**RNA-binding protein FXR2 (FXR2), Homo sapiens (entries 1 to 245 of 737)**

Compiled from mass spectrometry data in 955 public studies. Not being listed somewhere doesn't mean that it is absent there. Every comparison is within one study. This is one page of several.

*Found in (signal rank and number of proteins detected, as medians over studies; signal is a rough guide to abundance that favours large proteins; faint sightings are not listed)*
- iPSC-derived midbrain progenitor cells: rank 100 of 6700 (1 study)
- metastatic pancreatic ductal adenocarcinoma tumor: rank 230 of 7000 (1 study)
- KM12SM cells: rank 370 of 6700 (1 study)
- tumor pericytes: rank 390 of 5600 (1 study)
- MFM223 and MDA-MB-231 cells: rank 520 of 6900 (1 study)
- MAST109 cells: rank 590 of 8700 (1 study)
- KCNR cells: rank 620 of 8700 (1 study)
- Mast97 cells: rank 660 of 8700 (1 study)
- SNU-423 cells: rank 700 of 6600 (1 study)
- OVCAR-8 cells: rank 690 of 6000 (3 studies, 620 to 1200)
- trophectoderm-like cells: rank 830 of 8600 (1 study)
- AC16 cells: rank 760 of 6500 (2 studies, 700 to 820)
- anterior lens capsule: rank 770 of 5500 (1 study)
- lymphoma cell lines: rank 1000 of 9100 (1 study)
- fibroblasts (Homo sapiens with Murine respirovirus): rank 900 of 7300 (1 study)
- fibroblasts (Homo sapiens with Human betaherpesvirus 5): rank 890 of 6900 (1 study)
- WaGa cells (Homo sapiens with Merkel cell polyomavirus): rank 700 of 4200 (1 study)
- LM2 cells: rank 940 of 7400 (1 study)
- SW620 cells: rank 910 of 6700 (4 studies, 440 to 1900)
- iPSC-derived cardioids: rank 780 of 4600 (1 study)
- A2780 cells: rank 990 of 7300 (3 studies, 760 to 3400)
- KM12C cells: rank 960 of 6800 (1 study)
- right atrial appendage: rank 750 of 3900 (1 study)
- COR-L24 cells: rank 1200 of 8500 (1 study)
- Purkinje cells: rank 750 of 3400 (1 study)
- colon cancer cells: rank 1000 of 6100 (1 study)
- HLE-B3 cells: rank 920 of 4600 (1 study)
- H460 cells: rank 950 of 4800 (2 studies, 910 to 990)
- Hs 578T cells: rank 1000 of 5600 (2 studies, 800 to 1300)
- Flp-In T-REx 293 cells: rank 1300 of 8300 (1 study)
- jejunal enteroids: rank 1200 of 6700 (1 study)
- Panc-1 cells: rank 1200 of 6600 (5 studies, 800 to 2600)
- NB1 cells: rank 1300 of 8300 (2 studies, 750 to 1900)
- fibroblasts: rank 1200 of 7000 (4 studies, 750 to 2500)
- pheochromocytoma cells: rank 870 of 3600 (1 study)
- NCI-H660 cells: rank 1400 of 9500 (1 study)
- T24 cells: rank 1100 of 5700 (3 studies, 1100 to 2000)
- pluripotent stem cells: rank 1100 of 5600 (1 study)
- KBM-7 cells: rank 1300 of 7500 (1 study)
- A549 cells (Homo sapiens with Simian adenovirus Y25 with Severe acute respiratory syndrome coronavirus 2): rank 1200 of 6400 (1 study)
- T-REx-293 cells: rank 1300 of 7100 (2 studies, 920 to 1600)
- TT cells: rank 1400 of 8100 (1 study)
- BT-549 cells: rank 1200 of 5900 (4 studies, 900 to 2300)
- LS180 cells: rank 1600 of 11000 (1 study)
- A375R cells: rank 1100 of 5600 (1 study)
- MRC-5 cells (Homo sapiens with Simian adenovirus Y25 with Severe acute respiratory syndrome coronavirus 2): rank 1200 of 5900 (1 study)
- AGS cells: rank 1100 of 5300 (3 studies, 1100 to 1200)
- pancreatic neuroendocrine neoplasm: rank 1300 of 7000 (1 study)
- C-28/I2 cells: rank 970 of 3800 (1 study)
- NCI-H929 cells: rank 1500 of 8500 (1 study)
- SK-MEL-28 cells: rank 1600 of 11000 (1 study)
- A375 cells: rank 1200 of 5800 (15 studies, middle half 1000 to 1500)
- TIG-3 cells: rank 1300 of 6700 (1 study)
- AC16 cells (Homo sapiens with Severe acute respiratory syndrome coronavirus 2): rank 1100 of 4400 (1 study)
- MKL-1 cells (Homo sapiens with Merkel cell polyomavirus): rank 1000 of 3900 (1 study)
- HCT-15 cells: rank 1200 of 5400 (1 study)
- DU145 cells: rank 1300 of 6200 (2 studies, 550 to 2000)
- HFFF-TERT fibroblasts (Homo sapiens with Human betaherpesvirus 5): rank 1400 of 7000 (2 studies, 1100 to 1600)
- 1321N1 cells: rank 1700 of 11000 (1 study)
- iPSC-derived neural cells: rank 1500 of 8300 (1 study)
- NCI-H2030 cells: rank 1300 of 5600 (2 studies, 1200 to 1300)
- lentoid bodies: rank 1600 of 8700 (1 study)
- A549-hACE2 cells (Homo sapiens with Severe acute respiratory syndrome coronavirus 2): rank 1400 of 6700 (1 study)
- MCF7 and T47D cells: rank 1500 of 7400 (1 study)
- Patu-T cells: rank 910 of 2800 (1 study)
- BT-20 cells: rank 1600 of 8100 (1 study)
- MRC-5 cells: rank 1400 of 5900 (1 study)
- RKO cells: rank 1300 of 5200 (9 studies, middle half 810 to 1500)
- 1BR3-hTERT cells: rank 1500 of 7400 (1 study)
- A549-hACE2 cells: rank 1500 of 6700 (1 study)
- 22Rv1 cells: rank 1300 of 5100 (9 studies, middle half 1200 to 1600)
- A549 cells (Homo sapiens with Influenza B virus): rank 1300 of 5300 (1 study)
- soleus muscle: rank 1200 of 4700 (2 studies, 580 to 1900)
- SK-N-SH cells (Homo sapiens with Severe acute respiratory syndrome coronavirus 2): rank 1200 of 4600 (1 study)
- LNCaP cells: rank 1300 of 5000 (8 studies, middle half 1000 to 1700)
- SU.86.86 cells: rank 1600 of 7900 (1 study)
- HEK293 cells: rank 1400 of 5900 (49 studies, middle half 1000 to 2000)
- iPSC-derived neuronal cells: rank 1600 of 7600 (1 study)
- SW480 cells: rank 1500 of 6700 (8 studies, middle half 1100 to 2200)
- ARPE-19 cells: rank 1500 of 6600 (2 studies, 1100 to 2000)
- PNT1A cells: rank 1400 of 5300 (1 study)
- hTERT RPE-1 cells: rank 1600 of 7100 (3 studies, 1400 to 2000)
- PeTa cells: rank 1200 of 3700 (1 study)
- hCMEC/D3 cells: rank 1400 of 5500 (2 studies, 1100 to 1700)
- HFFF-TERT fibroblasts (Homo sapiens with Vaccinia virus): rank 1600 of 6900 (2 studies, 1300 to 1900)
- umbilical vein endothelial cells: rank 1500 of 5600 (4 studies, 810 to 2900)
- lung adenocarcinoma cells: rank 1600 of 7100 (2 studies, 1400 to 1900)
- fibroblasts (Homo sapiens with human cytomegalovirus): rank 1600 of 6600 (1 study)
- SK-N-BE(2) cells (Homo sapiens with Human alphaherpesvirus 3): rank 1500 of 5600 (1 study)
- induced neurons: rank 1600 of 6700 (4 studies, 660 to 2300)
- neural progenitor cells: rank 1600 of 6500 (4 studies, 970 to 2700)
- RD cells: rank 1800 of 7700 (2 studies, 750 to 2800)
- head and neck squamous cell carcinoma tumor: rank 1900 of 9200 (1 study)
- medulloblastoma tumor: rank 1800 of 8300 (1 study)
- VCaP cells: rank 1700 of 7100 (1 study)
- iPSC-derived neurons: rank 1700 of 6800 (6 studies, 1500 to 2800)
- HFFF-TERT fibroblasts: rank 1700 of 6900 (2 studies, 1300 to 2100)
- HFFF2 cells (Homo sapiens with Human betaherpesvirus 5): rank 1700 of 6800 (1 study)
- CHP-212 cells: rank 900 of 1900 (1 study)
- iPSC-derived cortical neurons: rank 1500 of 5500 (2 studies, 1200 to 1900)
- U-87 MG cells: rank 1800 of 7400 (3 studies, 1300 to 2000)
- Huh7 cells: rank 1800 of 7400 (9 studies, middle half 1400 to 2700)
- EA.hy926 cells: rank 1800 of 7900 (2 studies, 1400 to 2300)
- T-ALL cells: rank 1800 of 7500 (1 study)
- skeletal muscle: rank 1100 of 3000 (7 studies, 850 to 3000)
- prefrontal cortex: rank 1900 of 8500 (1 study)
- iPSC-derived dopaminergic neurons: rank 1900 of 8800 (1 study)
- HT-29 cells: rank 1800 of 7500 (5 studies, 1300 to 3400)
- testis: rank 1300 of 3900 (2 studies, 1100 to 1500)
- DKFZ-BT66 cells: rank 1600 of 5700 (1 study)
- HAP1 cells: rank 1700 of 7000 (11 studies, middle half 1700 to 1900)
- H1975 cells: rank 1100 of 3000 (1 study)
- enteroids: rank 1700 of 6300 (1 study)
- BLM cells: rank 1800 of 7700 (1 study)
- MDA-MB-468 cells: rank 1700 of 6200 (4 studies, 1200 to 3500)
- cortical organoids: rank 1500 of 4900 (4 studies, 1300 to 1900)
- MO3.13 cells: rank 1100 of 2600 (2 studies, 950 to 1200)
- LUHMES cells: rank 1500 of 4700 (2 studies, 1100 to 1800)
- SH-SY5Y cells: rank 1800 of 7100 (15 studies, middle half 1200 to 2100)
- BT-474 cells: rank 1600 of 5800 (4 studies, 1000 to 3600)
- LN-18 cells: rank 1000 of 2300 (1 study)
- myocardium: rank 1700 of 6000 (1 study)
- OE19 cells: rank 1200 of 3200 (1 study)
- left ventricle myocardium: rank 1100 of 2800 (1 study)
- Flp-In 293 cells: rank 1900 of 7700 (1 study)
- NALM-6 cells: rank 1900 of 8100 (1 study)
- neurons: rank 1600 of 5800 (1 study)
- Huh1 cells: rank 1700 of 5900 (2 studies, 1600 to 1800)
- HEK293T cells: rank 1600 of 5600 (40 studies, middle half 1100 to 2300)
- HMC3 cells: rank 2000 of 8100 (2 studies, 1700 to 2300)
- Ewing sarcoma xenograft tumors (Homo sapiens with Mus musculus): rank 1600 of 5600 (1 study)
- HMEC-1 cells: rank 1300 of 3300 (1 study)
- foreskin fibroblasts: rank 1900 of 7200 (1 study)
- Hep3B2.1-7 cells: rank 1800 of 6600 (1 study)
- double-positive cells: rank 1700 of 5800 (1 study)
- A549 cells (Homo sapiens with Influenza A virus): rank 1800 of 7100 (4 studies, 1100 to 2400)
- SK-N-SH cells (Homo sapiens with West Nile virus): rank 1200 of 3200 (1 study)
- MDA-MB-231 cells: rank 1500 of 4700 (34 studies, middle half 1200 to 1800)
- astrocytes (Homo sapiens with Human immunodeficiency virus 1 with Severe acute respiratory syndrome coronavirus 2): rank 1700 of 5600 (1 study)
- SW480 and SW620 cells: rank 1400 of 3700 (1 study)
- LNCaP-abl cells: rank 970 of 1900 (1 study)
- glioma stem cells: rank 1900 of 7000 (3 studies, 1400 to 2700)
- AMO-1 cells: rank 1600 of 5300 (1 study)
- NCI-H1975 cells: rank 1700 of 5500 (2 studies, 1400 to 1900)
- RC-K8 cells: rank 2000 of 7800 (1 study)
- A549-ACE2 cells: rank 1700 of 5700 (3 studies, 1500 to 2500)
- astrocytes (Homo sapiens with Severe acute respiratory syndrome coronavirus 2): rank 1700 of 5600 (1 study)
- A673 cells: rank 1800 of 5900 (2 studies, 1400 to 2100)
- A549 cells (Homo sapiens with Human adenovirus C serotype 5): rank 1700 of 5600 (1 study)
- A549-ACE2 cells (Homo sapiens with Severe acute respiratory syndrome coronavirus 2): rank 1700 of 5700 (3 studies, 1400 to 2600)
- BJ-5ta cells: rank 1900 of 6400 (1 study)
- valve interstitial cells: rank 2000 of 7600 (1 study)
- MD55A3 cells: rank 2000 of 7700 (1 study)
- dentate gyrus: rank 1600 of 4900 (1 study)
- mesenchymal stem cells: rank 1900 of 6300 (3 studies, 1600 to 2200)
- HEK293 Flp-In cells: rank 2200 of 8400 (1 study)
- osteosarcoma cells: rank 2000 of 7100 (1 study)
- ERα-CALUX cells: rank 1600 of 4700 (1 study)
- LM3 cells: rank 1700 of 5300 (1 study)
- SEM cells: rank 2200 of 8100 (1 study)
- HCT116 cells: rank 1800 of 5700 (29 studies, middle half 1600 to 2200)
- medulloblastoma: rank 2100 of 7700 (2 studies, 1800 to 2400)
- 451Lu cells: rank 1500 of 4000 (1 study)
- OVCAR-3 cells: rank 2200 of 8700 (2 studies, 980 to 3500)
- iPSC-derived cardiomyocytes: rank 1900 of 6000 (7 studies, 1400 to 4300)
- SK-MEL-2 cells: rank 1900 of 6600 (1 study)
- midbrain organoids: rank 1600 of 4400 (2 studies, 1100 to 2100)
- KM12 cells: rank 1800 of 5500 (2 studies, 1400 to 2200)
- pancreatic cancer cells: rank 1900 of 6300 (3 studies, 1900 to 3100)
- A431 cells: rank 2200 of 8000 (2 studies, 350 to 4000)
- germinal vesicle oocytes: rank 1900 of 6000 (1 study)
- kidney: rank 1900 of 6400 (1 study)
- 293T cells (Homo sapiens with Severe acute respiratory syndrome coronavirus 2): rank 2100 of 7600 (1 study)
- HaCaT cells (Homo sapiens with Human alphaherpesvirus 1): rank 1900 of 5800 (1 study)
- MelJuSo cells: rank 1700 of 5000 (2 studies, 1200 to 2200)
- A549 cells: rank 2000 of 6400 (25 studies, middle half 1700 to 2300)
- BT12 cells: rank 1200 of 2400 (1 study)
- iPSC-derived retinal pigment epithelium: rank 2100 of 7600 (1 study)
- CHME3 cells: rank 1500 of 3800 (1 study)
- NCI-H838 cells: rank 1400 of 3100 (1 study)
- SK-MEL-147 cells: rank 2200 of 8000 (1 study)
- kidney tubular epithelial cells: rank 2400 of 9200 (1 study)
- skin fibroblasts: rank 1600 of 4300 (6 studies, 770 to 2400)
- RPMI-8226 cells: rank 2000 of 6200 (2 studies, 1600 to 2400)
- NCI-H23 cells: rank 2000 of 6100 (2 studies, 1500 to 2400)
- adipose-derived stem cells: rank 1400 of 3100 (1 study)
- giant cell tumor of bone cells: rank 2100 of 7000 (1 study)
- HK-2 cells (Homo sapiens with Severe acute respiratory syndrome coronavirus 2): rank 1700 of 4300 (1 study)
- HCCLM3 cells: rank 1900 of 5800 (1 study)
- GAMG cells: rank 2200 of 7400 (1 study)
- DKFZ-BT40 cells: rank 1900 of 5600 (1 study)
- intestinal organoid monolayers (Homo sapiens with microbial community): rank 2000 of 6300 (1 study)
- SK-N-SH cells (Homo sapiens with Japanese encephalitis virus): rank 1400 of 3200 (1 study)
- hepatic stellate cells: rank 2000 of 6400 (1 study)
- SaOS-2 cells: rank 1900 of 5400 (2 studies, 1500 to 2200)
- K029A cells: rank 2100 of 6600 (1 study)
- MIA PaCa-2 cells: rank 1900 of 5600 (10 studies, middle half 1700 to 2300)
- HFF-1 cells: rank 1700 of 4700 (4 studies, 1300 to 2600)
- HFE145 cells: rank 1200 of 2400 (1 study)
- cancer cell lines: rank 2100 of 6900 (2 studies, 1100 to 3100)
- cardiac organoids: rank 1900 of 5200 (2 studies, 1800 to 1900)
- N/TERT-1 keratinocytes: rank 2100 of 6900 (1 study)
- MDA-MB-435 cells: rank 1200 of 2000 (1 study)
- heart: rank 1700 of 4200 (3 studies, 1200 to 1900)
- glioblastoma primary cells: rank 1500 of 3200 (1 study)
- coronary artery endothelial cells: rank 1600 of 3900 (2 studies, 1300 to 1900)
- SiHa cells: rank 980 of 1400 (1 study)
- MEL202 R625G-DEG cells: rank 2300 of 7900 (1 study)
- LPS141 cells: rank 2100 of 6600 (1 study)
- T47D cells: rank 1900 of 5200 (6 studies, 1200 to 3800)
- glomerulus: rank 1300 of 2300 (2 studies, 320 to 2200)
- cultured cancer cells: rank 2400 of 8300 (1 study)
- SNU-387 cells: rank 2100 of 6300 (2 studies, 1700 to 2400)
- H1299 cells: rank 2200 of 7300 (3 studies, 730 to 2500)
- SCC13 cells: rank 1700 of 4400 (1 study)
- cortical plate: rank 1300 of 2600 (1 study)
- H1944 cells: rank 1400 of 2700 (1 study)
- HaCaT cells: rank 2200 of 7100 (4 studies, 1100 to 2600)
- MOLM-13 cells: rank 1800 of 4800 (4 studies, 1300 to 3200)
- TEX cells: rank 2200 of 6800 (1 study)
- embryoid bodies: rank 2200 of 7200 (1 study)
- WPMY-1 cells: rank 1500 of 3100 (1 study)
- bronchial epithelial cells (Homo sapiens with Severe acute respiratory syndrome coronavirus 2): rank 1900 of 5400 (1 study)
- HPNE cells: rank 1900 of 4900 (1 study)
- A549 cells (Homo sapiens with Severe acute respiratory syndrome coronavirus 2): rank 1700 of 4100 (4 studies, 1600 to 2000)
- SK-N-SH cells: rank 1500 of 3300 (1 study)
- KYSE-270 cells: rank 2400 of 8300 (1 study)
- HFF-1 cells (Homo sapiens with Human betaherpesvirus 5): rank 1900 of 5100 (1 study)
- iPSC-derived endothelial cells: rank 2200 of 6700 (1 study)
- 293T cells: rank 2000 of 5400 (2 studies, 1800 to 2200)
- meibomian gland carcinoma cells: rank 1700 of 3800 (1 study)
- bone marrow mesenchymal stem cells: rank 2000 of 5500 (2 studies, 1800 to 2200)
- Huh7 cells (Homo sapiens with Severe acute respiratory syndrome coronavirus 2): rank 2100 of 5900 (2 studies, 1500 to 2600)
- urothelial tumoroids: rank 1700 of 3800 (1 study)
- gastric cancer cell lines: rank 2400 of 7500 (1 study)
- heart left ventricle: rank 2000 of 5500 (3 studies, 1600 to 3000)
- epithelial cells: rank 1500 of 2900 (1 study)
- D283 Med cells: rank 2700 of 9600 (1 study)
- MDA-MB-436 cells: rank 1100 of 1600 (1 study)
- dermal fibroblasts: rank 1900 of 4900 (8 studies, middle half 1600 to 2300)
- frontal lobe: rank 1500 of 3000 (1 study)
- Huh7 cells (Homo sapiens with Zika virus): rank 1200 of 1800 (1 study)
- bronchial epithelial cells (Homo sapiens with Severe acute respiratory syndrome-related coronavirus): rank 2000 of 5400 (1 study)
- neural stem cells: rank 2500 of 8400 (2 studies, 2400 to 2700)
- dental pulp stem cells: rank 1800 of 4400 (1 study)